Rattus norvegicus N(alpha)-acetyltransferase 30, NatC catalytic subunit (Naa30)

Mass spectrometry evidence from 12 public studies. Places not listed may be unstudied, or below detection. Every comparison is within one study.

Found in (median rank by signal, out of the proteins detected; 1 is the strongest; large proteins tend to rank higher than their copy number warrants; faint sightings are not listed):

• INS-1E cells	rank 2600 of 10000 (1 study)
• primitive heart tube	rank 2200 of 7100 (1 study)
• heart primordium	rank 2200 of 7200 (1 study)
• PC12 cells	rank 2300 of 3900 (1 study)
• kidney	rank 3800 of 7600 (2 studies, 3400 to 4300)
• cardiomyocytes	rank 3200 of 5500 (1 study)
• heart	rank 3600 of 6500 (2 studies, 2800 to 4300)
• hippocampus	rank 4000 of 8000 (3 studies, 3300 to 5400)
• right ventricle	rank 3600 of 5300 (1 study)
• right atrium	rank 3900 of 5700 (1 study)
• left atrium	rank 3900 of 5600 (1 study)
• neurointermediate lobe of pituitary	rank 4800 of 7800 (1 study)

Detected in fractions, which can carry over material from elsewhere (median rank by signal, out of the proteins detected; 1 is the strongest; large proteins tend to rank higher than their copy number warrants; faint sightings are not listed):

• INS-1E cells, membranes	rank 2600 of 9300 (1 study)

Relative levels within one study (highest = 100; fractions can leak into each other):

• fractions of INS-1E cells: cytoplasm 100, whole 91, membranes 79, nucleus 22

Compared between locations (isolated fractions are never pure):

• nucleus vs total lysate, in Rattus norvegicus INS-1E cells: 4.4× lower (n=3)